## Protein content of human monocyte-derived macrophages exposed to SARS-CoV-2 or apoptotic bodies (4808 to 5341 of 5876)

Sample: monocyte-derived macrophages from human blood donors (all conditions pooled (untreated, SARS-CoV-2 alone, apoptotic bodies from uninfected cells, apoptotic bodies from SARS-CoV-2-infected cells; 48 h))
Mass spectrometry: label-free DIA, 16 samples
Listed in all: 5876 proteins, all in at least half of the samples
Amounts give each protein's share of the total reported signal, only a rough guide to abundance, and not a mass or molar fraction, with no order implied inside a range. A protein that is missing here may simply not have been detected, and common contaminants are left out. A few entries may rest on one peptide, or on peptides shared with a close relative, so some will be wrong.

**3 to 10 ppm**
ABCG2 – Broad substrate specificity ATP-binding cassette transporter ABCG2
ABI2 – Abl interactor 2
ABI3 – ABI gene family member 3
ACP3 – Prostatic acid phosphatase
ADAM15 – Disintegrin and metalloproteinase domain-containing protein 15
ADAM8 – Disintegrin and metalloproteinase domain-containing protein 8
ADCY7 – Adenylate cyclase type 7
AFF4 – AF4/FMR2 family member 4
AGFG2 – Arf-GAP domain and FG repeat-containing protein 2
AKR7A3 – Aldo-keto reductase family 7 member A3
AKT1S1 – Proline-rich AKT1 substrate 1
AMACR – Alpha-methylacyl-CoA racemase
AMD1 – S-adenosylmethionine decarboxylase proenzyme
ANAPC2 – Anaphase-promoting complex subunit 2
ANKMY2 – Ankyrin repeat and MYND domain-containing protein 2
AOAH – Acyloxyacyl hydrolase
AP4E1 – AP-4 complex subunit epsilon-1
APOBEC3C – DNA dC->dU-editing enzyme APOBEC-3C
APOF – Apolipoprotein F
ARB2A – Cotranscriptional regulator ARB2A
ARHGAP26 – Rho GTPase-activating protein 26
ARHGAP27 – Rho GTPase-activating protein 27
ARHGAP31 – Rho GTPase-activating protein 31
ARHGAP35 – Rho GTPase-activating protein 35
ARID3A – AT-rich interactive domain-containing protein 3A
ARNT – Aryl hydrocarbon receptor nuclear translocator
ARPC1A – Actin-related protein 2/3 complex subunit 1A
ARSD – Arylsulfatase D
ASB6 – Ankyrin repeat and SOCS box protein 6
ATE1 – Arginyl-tRNA--protein transferase 1
ATG101 – Autophagy-related protein 101
ATP11C – Phospholipid-transporting ATPase IG
ATP1A3 – Sodium/potassium-transporting ATPase subunit alpha-3
ATP9A – Probable phospholipid-transporting ATPase IIA
ATRN – Attractin
B4GAT1 – Beta-1,4-glucuronyltransferase 1
BAG4 – BAG family molecular chaperone regulator 4
BANF1 – Barrier-to-autointegration factor
BCL2 – Apoptosis regulator Bcl-2
BCL2A1 – Bcl-2-related protein A1
BCL7A – B-cell CLL/lymphoma 7 protein family member A
BCR – Breakpoint cluster region protein
BET1L – BET1-like protein
BLTP3A – Bridge-like lipid transfer protein family member 3A
BOD1L1 – Biorientation of chromosomes in cell division protein 1-like 1
BOP1 – Ribosome biogenesis protein BOP1
BPGM – Bisphosphoglycerate mutase
BRAP – BRCA1-associated protein
BTBD1 – BTB/POZ domain-containing protein 1
BTN3A3 – Butyrophilin subfamily 3 member A3
C19orf12 – Protein C19orf12
C2CD6 – Cation channel sperm-associated targeting subunit tau
C3orf38 – Uncharacterized protein C3orf38
C6orf120 – UPF0669 protein C6orf120
C6orf89 – Bombesin receptor-activated protein C6orf89
C9orf72 – Guanine nucleotide exchange factor C9orf72
CAMK1D – Calcium/calmodulin-dependent protein kinase type 1D
CAMK2G – Calcium/calmodulin-dependent protein kinase type II subunit gamma
CAMLG – Guided entry of tail-anchored proteins factor CAMLG
CAPN5 – Calpain-5
CASK – Peripheral plasma membrane protein CASK
CCDC25 – Coiled-coil domain-containing protein 25
CCDC90B – Coiled-coil domain-containing protein 90B, mitochondrial
CCDC97 – Coiled-coil domain-containing protein 97
CCNB2 – G2/mitotic-specific cyclin-B2
CCNDBP1 – Cyclin-D1-binding protein 1
CD163 – Scavenger receptor cysteine-rich type 1 protein M130
CD22 – B-cell receptor CD22
CD59 – CD59 glycoprotein
CD99 – CD99 antigen
CDC123 – Translation initiation factor eIF2 assembly protein
CDC23 – Cell division cycle protein 23 homolog
CDC42SE2 – CDC42 small effector protein 2
CDK8 – Cyclin-dependent kinase 8
CDKN2A – Cyclin-dependent kinase inhibitor 2A
CEP41 – Centrosomal protein of 41 kDa
CEP43 – Centrosomal protein 43
CFDP1 – Craniofacial development protein 1
CFLAR – CASP8 and FADD-like apoptosis regulator
CHCHD4 – Mitochondrial intermembrane space import and assembly protein 40
CHCHD6 – MICOS complex subunit MIC25
CKB – Creatine kinase B-type
CLCN5 – H(+)/Cl(-) exchange transporter 5
CLCN6 – H(+)/Cl(-) exchange transporter 6
CLDND1 – Claudin domain-containing protein 1
CMPK2 – UMP-CMP kinase 2, mitochondrial
CMTR1 – Cap-specific mRNA (nucleoside-2'-O-)-methyltransferase 1
CNBP – CCHC-type zinc finger nucleic acid binding protein
CNNM3 – Metal transporter CNNM3
CNPY4 – Protein canopy homolog 4
COQ3 – Ubiquinone biosynthesis O-methyltransferase, mitochondrial
COQ8A – Atypical kinase COQ8A, mitochondrial
CRBN – Protein cereblon
CREB1 – Cyclic AMP-responsive element-binding protein 1
CRYBG3 – Very large A-kinase anchor protein
CSNK1G1 – Casein kinase I isoform gamma-1
CTSG – Cathepsin G
DAG1 – Dystroglycan 1
DAPK3 – Death-associated protein kinase 3
DCSTAMP – Dendritic cell-specific transmembrane protein
DDB2 – DNA damage-binding protein 2
DDHD1 – Phospholipase DDHD1
DDX20 – Probable ATP-dependent RNA helicase DDX20
DDX60 – Probable ATP-dependent RNA helicase DDX60
DEF8 – Differentially expressed in FDCP 8 homolog
DENND1A – DENN domain-containing protein 1A
DEPDC5 – GATOR1 complex protein DEPDC5
DGKQ – Diacylglycerol kinase theta
DHDDS – Dehydrodolichyl diphosphate synthase complex subunit DHDDS
DHX58 – ATP-dependent RNA helicase DHX58
DHX8 – ATP-dependent RNA helicase DHX8
DNAJB4 – DnaJ homolog subfamily B member 4
DNAJB5 – DnaJ homolog subfamily B member 5
DNAJB9 – DnaJ homolog subfamily B member 9
DNAJC16 – DnaJ homolog subfamily C member 16
DNAJC19 – Mitochondrial import inner membrane translocase subunit TIM14
DNASE1L1 – Deoxyribonuclease-1-like 1
DOCK1 – Dedicator of cytokinesis protein 1
DOCK6 – Dedicator of cytokinesis protein 6
DPP4 – Dipeptidyl peptidase 4
DST – Dystonin
DTNA – Dystrobrevin alpha
DTX2 – Probable E3 ubiquitin-protein ligase DTX2
DUS2 – tRNA-dihydrouridine(20) synthase [NAD(P)+]-like
DUS3L – tRNA-dihydrouridine(47) synthase [NAD(P)(+)]-like
EARS2 – Nondiscriminating glutamyl-tRNA synthetase EARS2, mitochondrial
ECHDC3 – Enoyl-CoA hydratase domain-containing protein 3, mitochondrial
EEF2K – Eukaryotic elongation factor 2 kinase
EGLN1 – Egl nine homolog 1
EGR2 – E3 SUMO-protein ligase EGR2
ELP4 – Elongator complex protein 4
ELP6 – Elongator complex protein 6
EML1 – Echinoderm microtubule-associated protein-like 1
EPM2A – Laforin
EPN2 – Epsin-2
ERCC2 – General transcription and DNA repair factor IIH helicase subunit XPD
EXOSC4 – Exosome complex component RRP41
EXOSC8 – Exosome complex component RRP43
F3 – Tissue factor
FADS1 – Acyl-CoA (8-3)-desaturase
FAM107B – Protein FAM107B
FAM78A – Protein FAM78A
FAM89B – Leucine repeat adapter protein 25
FASTKD1 – FAST kinase domain-containing protein 1, mitochondrial
FBLN1 – Fibulin-1
FBXL18 – F-box/LRR-repeat protein 18
FBXO4 – F-box only protein 4
FCER2 – Low affinity immunoglobulin epsilon Fc receptor
FCGR2B – Low affinity immunoglobulin gamma Fc region receptor II-b
FCHO1 – F-BAR domain only protein 1
FCMR – Immunoglobulin mu Fc receptor
FCN3 – Ficolin-3
FEZ2 – Fasciculation and elongation protein zeta-2
FHIP1B – FHF complex subunit HOOK-interacting protein 1B
FHIP2B – FHF complex subunit HOOK-interacting protein 2B
FLI1 – Friend leukemia integration 1 transcription factor
FLYWCH2 – FLYWCH family member 2
FMR1 – Fragile X messenger ribonucleoprotein 1
FN3K – Fructosamine-3-kinase
FN3KRP – Ketosamine-3-kinase
FPGT – Fucose-1-phosphate guanylyltransferase
FPR1 – fMet-Leu-Phe receptor
FTO – Alpha-ketoglutarate-dependent dioxygenase FTO
FTSJ1 – tRNA (cytidine(32)/guanosine(34)-2'-O)-methyltransferase
FURIN – Furin
GAB2 – GRB2-associated-binding protein 2
GALNT4 – Polypeptide N-acetylgalactosaminyltransferase 4
GANC – Neutral alpha-glucosidase C
GATC – Glutamyl-tRNA(Gln) amidotransferase subunit C, mitochondrial
GCFC2 – Intron Large complex component GCFC2
GEMIN6 – Gem-associated protein 6
GGPS1 – Geranylgeranyl pyrophosphate synthase
GLCE – D-glucuronyl C5-epimerase
GNA12 – Guanine nucleotide-binding protein subunit alpha-12
GNL3 – Guanine nucleotide-binding protein-like 3
GNPDA2 – Glucosamine-6-phosphate deaminase 2
GNPNAT1 – Glucosamine 6-phosphate N-acetyltransferase
GON7 – EKC/KEOPS complex subunit GON7
GPLD1 – Phosphatidylinositol-glycan-specific phospholipase D
GPR180 – Integral membrane protein GPR180
GPX3 – Glutathione peroxidase 3
GRAMD4 – GRAM domain-containing protein 4
GTF2A2 – Transcription initiation factor IIA subunit 2
GTF2H1 – General transcription factor IIH subunit 1
GTF2H4 – General transcription factor IIH subunit 4
GTF3C2 – General transcription factor 3C polypeptide 2
GTF3C4 – General transcription factor 3C polypeptide 4
H1-10 – Histone H1.10
HACD4 – Very-long-chain (3R)-3-hydroxyacyl-CoA dehydratase 4
HACL1 – 2-hydroxyacyl-CoA lyase 1
HAUS4 – HAUS augmin-like complex subunit 4
HEG1 – Protein HEG homolog 1
HERPUD1 – Homocysteine-responsive endoplasmic reticulum-resident ubiquitin-like domain member 1 protein
HGFAC – Hepatocyte growth factor activator serine protease
HLCS – Biotin--protein ligase
HOMER3 – Homer protein homolog 3
HSF1 – Heat shock factor protein 1
HYCC2 – Hyccin 2
ICA1 – Islet cell autoantigen 1
IFIT5 – Interferon-induced protein with tetratricopeptide repeats 5
IFNGR1 – Interferon gamma receptor 1
IL2RG – Cytokine receptor common subunit gamma
INPP5B – Type II inositol 1,4,5-trisphosphate 5-phosphatase
INTS11 – Integrator complex subunit 11
INTS13 – Integrator complex subunit 13
INTS14 – Integrator complex subunit 14
INTS3 – Integrator complex subunit 3
INTS4 – Integrator complex subunit 4
INTS5 – Integrator complex subunit 5
IP6K1 – Inositol hexakisphosphate kinase 1
ITGA4 – Integrin alpha-4
ITGAE – Integrin alpha-E
ITM2B – Integral membrane protein 2B
JPT1 – Jupiter microtubule associated homolog 1
KATNA1 – Katanin p60 ATPase-containing subunit A1
KATNB1 – Katanin p80 WD40 repeat-containing subunit B1
KBTBD2 – Kelch repeat and BTB domain-containing protein 2
KCTD5 – BTB/POZ domain-containing protein KCTD5
KDELR1 – ER lumen protein-retaining receptor 1
KDM5C – Lysine-specific demethylase 5C
KLHL12 – Kelch-like protein 12
KLHL22 – Kelch-like protein 22
KLHL9 – Kelch-like protein 9
KLKB1 – Plasma kallikrein
KPTN – KICSTOR complex protein kaptin
KRAS – GTPase KRas
KRT19 – Keratin, type I cytoskeletal 19
LAMC1 – Laminin subunit gamma-1
LAT2 – Linker for activation of T-cells family member 2
LDAF1 – Lipid droplet assembly factor 1
LIG1 – DNA ligase 1
LIG3 – DNA ligase 3
LILRA3 – Leukocyte immunoglobulin-like receptor subfamily A member 3
LMF1 – Lipase maturation factor 1
LPCAT4 – Lysophospholipid acyltransferase LPCAT4
LPIN2 – Phosphatidate phosphatase LPIN2
LSM14B – Protein LSM14 homolog B
LSR – Lipolysis-stimulated lipoprotein receptor
LUC7L – Putative RNA-binding protein Luc7-like 1
LY96 – Lymphocyte antigen 96
LYAR – Cell growth-regulating nucleolar protein
LZTFL1 – Leucine zipper transcription factor-like protein 1
MAK16 – Protein MAK16 homolog
MAN1C1 – Mannosyl-oligosaccharide 1,2-alpha-mannosidase IC
MANEA – Glycoprotein endo-alpha-1,2-mannosidase
MAP2K5 – Dual specificity mitogen-activated protein kinase kinase 5
MAP3K11 – Mitogen-activated protein kinase kinase kinase 11
MAP3K7 – Mitogen-activated protein kinase kinase kinase 7
MARCO – Macrophage receptor MARCO
MBOAT1 – Membrane-bound glycerophospholipid O-acyltransferase 1
MCAT – Malonyl-CoA-acyl carrier protein transacylase, mitochondrial
MCOLN3 – Mucolipin-3
MDFIC – MyoD family inhibitor domain-containing protein
MDN1 – Midasin
MED24 – Mediator of RNA polymerase II transcription subunit 24
MED25 – Mediator of RNA polymerase II transcription subunit 25
MEPCE – 7SK snRNA methylphosphate capping enzyme
METTL16 – RNA N(6)-adenosine-methyltransferase METTL16
METTL2B – tRNA N(3)-cytidine methyltransferase METTL2B
MFHAS1 – Malignant fibrous histiocytoma-amplified sequence 1
MFSD5 – Molybdate-anion transporter
MGMT – Methylated-DNA--protein-cysteine methyltransferase
Mgu – Uroporphyrinogen-III synthase
MICAL2 – [F-actin]-monooxygenase MICAL2
MICAL3 – [F-actin]-monooxygenase MICAL3
MICOS13 – MICOS complex subunit MIC13
MKLN1 – Muskelin
MME – Neprilysin
MMP24OS – Protein MMP24OS
MMP7 – Matrilysin
MOCS2 – Molybdopterin synthase catalytic subunit
MR1 – Major histocompatibility complex class I-related protein 1
MRPL35 – Large ribosomal subunit protein bL35m
MRPL48 – Large ribosomal subunit protein mL48
MRPS14 – Small ribosomal subunit protein uS14m
MRPS17 – Small ribosomal subunit protein uS17m
MRPS25 – Small ribosomal subunit protein mS25
MRPS5 – Small ribosomal subunit protein uS5m
MRPS6 – Small ribosomal subunit protein bS6m
MRPS7 – Small ribosomal subunit protein uS7m
MRS2 – Magnesium transporter MRS2 homolog, mitochondrial
MSTO1 – Protein misato homolog 1
MTARC1 – Mitochondrial amidoxime-reducing component 1
MX2 – Interferon-induced GTP-binding protein Mx2
NAA40 – N-alpha-acetyltransferase 40
NAPB – Beta-soluble NSF attachment protein
NCAPG – Condensin complex subunit 3
NCAPH – Condensin complex subunit 2
NCK2 – Cytoplasmic protein NCK2
NCKAP1 – Nck-associated protein 1
NCKAP5L – Nck-associated protein 5-like
NCOA3 – Nuclear receptor coactivator 3
NCOA5 – Nuclear receptor coactivator 5
NDOR1 – NADPH-dependent diflavin oxidoreductase 1
NDUFAF5 – Arginine-hydroxylase NDUFAF5, mitochondrial
NEDD4L – E3 ubiquitin-protein ligase NEDD4-like
NELFA – Negative elongation factor A
NELFE – Negative elongation factor E
NFKBIA – NF-kappa-B inhibitor alpha
NHEJ1 – Non-homologous end-joining factor 1
NIN – Ninein
NLE1 – Notchless protein homolog 1
NMRAL1 – NmrA-like family domain-containing protein 1
NOC2L – Nucleolar complex protein 2 homolog
NOL3 – Nucleolar protein 3
NOP14 – Nucleolar protein 14
NOP2 – 28S rRNA (cytosine(4447)-C(5))-methyltransferase
NUS1 – Dehydrodolichyl diphosphate synthase complex subunit NUS1
OSBPL3 – Oxysterol-binding protein-related protein 3
P2RX1 – P2X purinoceptor 1
P2RY11 – P2Y purinoceptor 11
PAN2 – PAN2-PAN3 deadenylation complex catalytic subunit PAN2
PANK2 – Pantothenate kinase 2, mitochondrial
PANX1 – Pannexin-1
PARG – Poly(ADP-ribose) glycohydrolase
PCDH11X – Protocadherin-11 X-linked
PDCD1LG2 – Programmed cell death 1 ligand 2
PDCD2L – Programmed cell death protein 2-like
PDE8A – High affinity cAMP-specific and IBMX-insensitive 3',5'-cyclic phosphodiesterase 8A
PDS5B – Sister chromatid cohesion protein PDS5 homolog B
PDSS2 – All trans-polyprenyl-diphosphate synthase PDSS2
PELO – Protein pelota homolog
PEX1 – Peroxisomal ATPase PEX1
PEX5 – Peroxisomal targeting signal 1 receptor
PEX6 – Peroxisomal ATPase PEX6
PFDN6 – Prefoldin subunit 6
PGLYRP2 – N-acetylmuramoyl-L-alanine amidase
PGS1 – CDP-diacylglycerol--glycerol-3-phosphate 3-phosphatidyltransferase, mitochondrial
PHACTR4 – Phosphatase and actin regulator 4
PICK1 – PRKCA-binding protein
PIGN – GPI ethanolamine phosphate transferase 1
PIGQ – Phosphatidylinositol N-acetylglucosaminyltransferase subunit Q
PIGR – Polymeric immunoglobulin receptor
PIK3R5 – Phosphoinositide 3-kinase regulatory subunit 5
PIPSL – Putative PIP5K1A and PSMD4-like protein
PJA2 – E3 ubiquitin-protein ligase Praja-2
PLA2G4C – Cytosolic phospholipase A2 gamma
PLAU – Urokinase-type plasminogen activator
PLEKHJ1 – Pleckstrin homology domain-containing family J member 1
PLEKHM1 – Pleckstrin homology domain-containing family M member 1
PNN – Pinin
PNO1 – RNA-binding protein PNO1
POLD2 – DNA polymerase delta subunit 2
POLE3 – DNA polymerase epsilon subunit 3
POLR2G – DNA-directed RNA polymerase II subunit RPB7
POLR3C – DNA-directed RNA polymerase III subunit RPC3
POLR3F – DNA-directed RNA polymerase III subunit RPC6
POLRMT – DNA-directed RNA polymerase, mitochondrial
POM121 – Nuclear envelope pore membrane protein POM 121
POP1 – Ribonucleases P/MRP protein subunit POP1
PPCDC – Phosphopantothenoylcysteine decarboxylase
PPIL2 – RING-type E3 ubiquitin-protein ligase PPIL2
PPM1M – Protein phosphatase 1M
PPP1R10 – Serine/threonine-protein phosphatase 1 regulatory subunit 10
PPP1R11 – E3 ubiquitin-protein ligase PPP1R11
PPP1R37 – Protein phosphatase 1 regulatory subunit 37
PREPL – Prolyl endopeptidase-like
PRH1 – Salivary acidic proline-rich phosphoprotein 1/2
PRKCH – Protein kinase C eta type
PRNP – Major prion protein
PROC – Vitamin K-dependent protein C
PROCR – Endothelial protein C receptor
PSEN2 – Presenilin-2
PTK2 – Focal adhesion kinase 1
PTPN2 – Tyrosine-protein phosphatase non-receptor type 2
PXDC1 – PX domain-containing protein 1
PXK – PX domain-containing protein kinase-like protein
QPCT – Glutaminyl-peptide cyclotransferase
QRSL1 – Glutamyl-tRNA(Gln) amidotransferase subunit A, mitochondrial
R3HCC1L – Coiled-coil domain-containing protein R3HCC1L
RAB44 – Ras-related protein Rab-44
RALGAPA2 – Ral GTPase-activating protein subunit alpha-2
RASA3 – Ras GTPase-activating protein 3
RASGRP3 – Ras guanyl-releasing protein 3
RB1 – Retinoblastoma-associated protein
RB1CC1 – RB1-inducible coiled-coil protein 1
RBBP5 – Retinoblastoma-binding protein 5
RBM22 – Pre-mRNA-splicing factor RBM22
RBM26 – RNA-binding protein 26
RBM42 – RNA-binding protein 42
RBM5 – RNA-binding protein 5
RBP1 – Retinol-binding protein 1
RCC1L – RCC1-like G exchanging factor-like protein
RCOR1 – REST corepressor 1
REEP6 – Receptor expression-enhancing protein 6
RFC3 – Replication factor C subunit 3
RFC4 – Replication factor C subunit 4
RFX1 – MHC class II regulatory factor RFX1
RGS12 – Regulator of G-protein signaling 12
RGS20 – Regulator of G-protein signaling 20
RIOK3 – Serine/threonine-protein kinase RIO3
RNASE6 – Ribonuclease K6
RNASEH2A – Ribonuclease H2 subunit A
RNASEH2B – Ribonuclease H2 subunit B
RNGTT – mRNA-capping enzyme
RPL37A – Large ribosomal subunit protein eL43
RPL7L1 – Ribosomal protein uL30-like
RRP1 – Ribosomal RNA processing protein 1 homolog A
RRP1B – Ribosomal RNA processing protein 1 homolog B
RRP9 – U3 small nucleolar RNA-interacting protein 2
RUFY2 – RUN and FYVE domain-containing protein 2
RWDD1 – RWD domain-containing protein 1
SAFB – Scaffold attachment factor B1
SAMSN1 – SAM domain-containing protein SAMSN-1
SARAF – Store-operated calcium entry-associated regulatory factor
SAYSD1 – SAYSvFN domain-containing protein 1
SBF1 – Myotubularin-related protein 5
SCRN2 – Secernin-2
SDHC – Succinate dehydrogenase cytochrome b560 subunit, mitochondrial
SDR39U1 – Epimerase family protein SDR39U1
SEC14L1 – SEC14-like protein 1
SECISBP2L – Selenocysteine insertion sequence-binding protein 2-like
SELENOK – Selenoprotein K
SEMA7A – Semaphorin-7A
SERINC5 – Serine incorporator 5
SERPINA5 – Plasma serine protease inhibitor
SESTD1 – SEC14 domain and spectrin repeat-containing protein 1
SETD1A – Histone-lysine N-methyltransferase SETD1A
SF3B5 – Splicing factor 3B subunit 5
SH2B2 – SH2B adapter protein 2
SH2B3 – SH2B adapter protein 3
SHARPIN – Sharpin
SIGLEC15 – Sialic acid-binding Ig-like lectin 15
SIRT6 – NAD-dependent protein deacylase sirtuin-6
SLC25A32 – Solute carrier family 25 member 32
SLC2A9 – Solute carrier family 2, facilitated glucose transporter member 9
SLC35B3 – Adenosine 3'-phospho 5'-phosphosulfate transporter 2
SLC35C2 – Solute carrier family 35 member C2
SLC38A2 – Sodium-coupled neutral amino acid symporter 2
SLC39A13 – Zinc transporter ZIP13
SLC47A1 – Multidrug and toxin extrusion protein 1
SLC66A2 – Solute carrier family 66 member 2
SLC7A6OS – Probable RNA polymerase II nuclear localization protein SLC7A6OS
SLCO2B1 – Solute carrier organic anion transporter family member 2B1
SLMAP – Sarcolemmal membrane-associated protein
SLTM – SAFB-like transcription modulator
SMG1 – Serine/threonine-protein kinase SMG1
SMG5 – Nonsense-mediated mRNA decay factor SMG5
SMIM12 – Small integral membrane protein 12
SMPD4 – Sphingomyelin phosphodiesterase 4
SNCA – Alpha-synuclein
SNX14 – Sorting nexin-14
SNX16 – Sorting nexin-16
SNX24 – Sorting nexin-24
SNX33 – Sorting nexin-33
SOS2 – Son of sevenless homolog 2
SOWAHD – Ankyrin repeat domain-containing protein SOWAHD
SRPK1 – SRSF protein kinase 1
ST3GAL1 – CMP-N-acetylneuraminate-beta-galactosamide-alpha-2,3-sialyltransferase 1
ST3GAL5 – Lactosylceramide alpha-2,3-sialyltransferase
STAG2 – Cohesin subunit SA-2
STK32C – Serine/threonine-protein kinase 32C
STMN3 – Stathmin-3
STRBP – Spermatid perinuclear RNA-binding protein
SUSD6 – Sushi domain-containing protein 6
SYTL1 – Synaptotagmin-like protein 1
TACC3 – Transforming acidic coiled-coil-containing protein 3
TANGO6 – Transport and Golgi organization protein 6 homolog
TARBP2 – RISC-loading complex subunit TARBP2
TAX1BP1 – Tax1-binding protein 1
TBC1D7 – TBC1 domain family member 7
TECPR1 – Tectonin beta-propeller repeat-containing protein 1
TFB1M – Dimethyladenosine transferase 1, mitochondrial
TFIP11 – Tuftelin-interacting protein 11
TGFBR1 – TGF-beta receptor type-1
TGFBR2 – TGF-beta receptor type-2
TGS1 – Trimethylguanosine synthase
THADA – tRNA (32-2'-O)-methyltransferase regulator THADA
THBD – Thrombomodulin
THG1L – Probable tRNA(His) guanylyltransferase
TMC6 – Transmembrane channel-like protein 6
TMCC3 – Transmembrane and coiled-coil domain protein 3
TMEM161A – Transmembrane protein 161A
TMEM222 – Transmembrane protein 222
TMEM259 – Membralin
TMEM51 – Transmembrane protein 51
TMEM53 – Transmembrane protein 53
TMEM65 – Transmembrane protein 65
TMTC3 – Protein O-mannosyl-transferase TMTC3
TNFSF14 – Tumor necrosis factor ligand superfamily member 14
TNRC6B – Trinucleotide repeat-containing gene 6B protein
TONSL – Tonsoku-like protein
TPD52 – Tumor protein D52
TRAFD1 – TRAF-type zinc finger domain-containing protein 1
TRIM13 – E3 ubiquitin-protein ligase TRIM13
TRIM14 – Tripartite motif-containing protein 14
TRIR – Telomerase RNA component interacting RNase
TRMT1L – tRNA (guanine(27)-N(2))-dimethyltransferase
TRPM2 – Transient receptor potential cation channel subfamily M member 2
TSC22D1 – TSC22 domain family protein 1
TSKU – Tsukushi
TSR2 – Pre-rRNA-processing protein TSR2 homolog
TTC13 – Tetratricopeptide repeat protein 13
TTC7A – Tetratricopeptide repeat protein 7A
TTI2 – TELO2-interacting protein 2
TUBGCP6 – Gamma-tubulin complex component 6
TUT7 – Terminal uridylyltransferase 7
TXN2 – Thioredoxin, mitochondrial
TYW5 – tRNA wybutosine-synthesizing protein 5
UAP1 – UDP-N-acetylhexosamine pyrophosphorylase
UBE3B – Ubiquitin-protein ligase E3B
ULK3 – Serine/threonine-protein kinase ULK3
UNC13B – Protein unc-13 homolog B
UQCC1 – Ubiquinol-cytochrome c reductase complex assembly factor 1
UQCC5 – Ubiquinol-cytochrome c reductase complex assembly factor 5
URGCP – Up-regulator of cell proliferation
UTP14A – U3 small nucleolar RNA-associated protein 14 homolog A
UVRAG – UV radiation resistance-associated gene protein
VAMP4 – Vesicle-associated membrane protein 4
VARS2 – Valine--tRNA ligase, mitochondrial
VASH1 – Tubulinyl-Tyr carboxypeptidase 1
VHL – von Hippel-Lindau disease tumor suppressor
VIRMA – Protein virilizer homolog
VMO1 – Vitelline membrane outer layer protein 1 homolog
VRK2 – Serine/threonine-protein kinase VRK2
WASHC2A – WASH complex subunit 2A
WDFY3 – WD repeat and FYVE domain-containing protein 3
WDR33 – pre-mRNA 3' end processing protein WDR33
WDR36 – WD repeat-containing protein 36
WDR47 – WD repeat-containing protein 47
WDR48 – WD repeat-containing protein 48
WDR5 – WD repeat-containing protein 5
WTAP – Pre-mRNA-splicing regulator WTAP
XAB2 – Pre-mRNA-splicing factor SYF1
XPO6 – Exportin-6
XPR1 – Solute carrier family 53 member 1
YPEL5 – Protein yippee-like 5
ZBTB8OS – Protein archease
ZDHHC18 – Palmitoyltransferase ZDHHC18
ZEB2 – Zinc finger E-box-binding homeobox 2
ZFP36L2 – mRNA decay activator protein ZFP36L2
ZFR – Zinc finger RNA-binding protein
ZFTRAF1 – Zinc finger TRAF-type-containing protein 1
ZGPAT – Zinc finger CCCH-type with G patch domain-containing protein